# COMMD9 COMM domain containing 9, Gallus gallus

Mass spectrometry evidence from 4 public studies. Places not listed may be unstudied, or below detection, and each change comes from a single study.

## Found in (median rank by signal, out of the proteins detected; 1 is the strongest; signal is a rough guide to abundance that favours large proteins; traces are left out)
- brain	#3300 of 6300 (1 study)
- liver	#3400 of 5300 (1 study)
- DT40 cells	#3800 of 6100 (1 study)
- midbrain	#4000 of 5800 (1 study)